Spp2 – Secreted phosphoprotein 24 in Rattus norvegicus [Q62740]

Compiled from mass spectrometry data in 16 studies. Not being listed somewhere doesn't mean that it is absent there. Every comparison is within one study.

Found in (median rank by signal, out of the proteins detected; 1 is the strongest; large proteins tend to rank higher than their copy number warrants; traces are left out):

  urine	#380 of 1900 (1 study)
  periodontal ligament	#300 of 600 (1 study)
  glomerulus	#1500 of 6200 (1 study)
  blood	#830 of 1400 (1 study)
  kidney tubules	#2000 of 5900 (1 study)
  kidney	#3100 of 7300 (3 studies, 2600 to 4000)
  heart left ventricle	#2300 of 3400 (1 study)
  liver	#3200 of 5900 (2 studies, 2100 to 4300)
  primitive heart tube	#3800 of 7100 (1 study)
  cultured neuronal cells	#3700 of 6300 (1 study)
  heart	#3200 of 4600 (1 study)
  spinal cord	#4600 of 7100 (1 study)

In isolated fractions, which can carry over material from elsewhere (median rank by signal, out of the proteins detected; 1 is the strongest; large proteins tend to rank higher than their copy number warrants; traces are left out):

  primary hepatocytes, culture medium	#170 of 720 (1 study)

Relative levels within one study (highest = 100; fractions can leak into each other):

  microvascular fragment spheroids 100, angiotumoroids 50, tumor cell spheroids 19

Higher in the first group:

  lung tissue of rats | 3 h after oleic acid vs before treatment | 4.3x (n=3)
  lung tissue of rats | 6 h after oleic acid vs before treatment | 4.3x (n=3)

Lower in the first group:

  angiotumoroids of primary rat breast tumor cells co-cultured with adipose-derived microvascular fragments in low-attachment culture vs spheroids of rat adipose-derived microvascular fragments grown in low-attachment culture | angiotumoroid (tumor cells plus microvascular fragments) vs microvascular fragment spheroid | 2x (n=4)

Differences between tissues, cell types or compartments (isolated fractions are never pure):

  femoral bone tissue of rats | defect callus with scaffold vs contralateral bone, non-diabetic rats, 21 days | 2.4x lower (n=4)
  femoral bone tissue of rats | defect callus with scaffold vs contralateral bone, diabetic rats, 21 days | 1.7x lower (n=4)
  Rattus norvegicus | lung vs kidney | 2.4x lower (n=4)
  Rattus norvegicus | testis vs kidney | quantified only in kidney (n=4)